Sigma-B regulation protein (rsbU) in Staphylococcus aureus

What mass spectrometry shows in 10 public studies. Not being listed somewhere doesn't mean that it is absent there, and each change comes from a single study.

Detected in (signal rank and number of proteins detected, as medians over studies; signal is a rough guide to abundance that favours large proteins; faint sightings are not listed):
• cultured cells | #540 of 1300 (9 studies, middle half 420 to 600)

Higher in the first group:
• Staphylococcus aureus USA300 JE2 transposon mutants grown overnight in Todd Hewitt broth; Stk1 (pknB) disruption vs control sdrE disruption: 1.5x (n=4)
• Staphylococcus aureus JE2 (MRSA) cultures grown on agar; growth on bovine serum vs growth on BHI: 3x (n=5)
• Staphylococcus aureus JE2 (MRSA) cultures grown on agar; growth in milk vs growth on BHI: 3.2x (n=5)

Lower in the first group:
• Staphylococcus aureus strain BPH2819 cultured cells; pooled human serum (2 h) vs RPMI 1640 medium (2 h): 1.6x (n=6)
• S. aureus Newman cultured in TSB; crizotinib (0.5x MIC, 2 h) vs untreated: 1.7x (n=3)
• Staphylococcus aureus USA300 Lac (JE2) cells; 6 µM L15 (5 h) vs DMSO: 2.6x (n=4)
• secreted proteins from Staphylococcus aureus USA300 LAC cultures grown in TSB; 6 h vs 3 h of growth: 2.4x (n=4)
• secreted proteins from Staphylococcus aureus USA300 LAC cultures grown in TSB; 16 h vs 3 h of growth: 2.4x (n=4)